# Serpina3c, Serine protease inhibitor A3C, Mus musculus

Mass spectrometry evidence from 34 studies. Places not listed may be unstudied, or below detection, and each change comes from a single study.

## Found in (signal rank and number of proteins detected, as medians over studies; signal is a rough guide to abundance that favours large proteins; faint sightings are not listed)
  tendon	no. 220 of 2300 (1 study)
  testis	no. 420 of 5200 (3 studies, 330 to 1400)
  ascites	no. 290 of 1500 (2 studies, 280 to 290)
  blood plasma	no. 270 of 630 (14 studies, middle half 190 to 330)
  blood serum	no. 360 of 840 (3 studies, 94 to 580)
  subcutaneous white adipose tissue	no. 2200 of 7100 (2 studies, 2100 to 2300)
  cerebrospinal fluid	no. 1200 of 1900 (1 study)
  synovial fluid	no. 1200 of 2000 (1 study)
  gonadal adipose tissue	no. 2300 of 6400 (1 study)
  frontal cortex	no. 2300 of 4200 (1 study)
  epididymal white adipose tissue	no. 3000 of 6700 (2 studies, 1800 to 4100)
  lung	no. 3800 of 6800 (2 studies, 830 to 6700)
  visceral adipose tissue	no. 4900 of 8700 (1 study)
  subcutaneous adipose tissue	no. 4900 of 8700 (1 study)

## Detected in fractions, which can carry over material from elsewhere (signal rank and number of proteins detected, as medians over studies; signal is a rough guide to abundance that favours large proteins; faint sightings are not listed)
  blood plasma, depleted of abundant proteins	no. 8 of 180 (1 study)
  blood serum, glycoprotein enrichment	no. 170 of 600 (1 study)

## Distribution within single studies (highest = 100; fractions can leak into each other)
  subcutaneous white adipose tissue 100, gonadal adipose tissue 89, skeletal muscle 40, heart 29, down to lung 25

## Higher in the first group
  sepsis-associated acute kidney injury vs sepsis without kidney injury, both 24 h after LPS, in kidney of adult male C57BL/6 mice: 10x (n=6)

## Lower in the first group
  low-quality vs standard-quality feeder layer, medium at 16 h, in conditioned medium of lethally irradiated mouse 3T3-J2 fibroblast feeder cells: quantified only in SQ 16 h (n=3)
  12 days after Trypanosoma brucei brucei infection vs before infection, in control Black mice, in blood plasma of C57BL/6 (Black) mice: 2x (n=3)
  12 days after Trypanosoma brucei brucei infection vs before infection, in haptoglobin-knockout mice, in blood plasma of haptoglobin-knockout mice: 1.7x (n=3)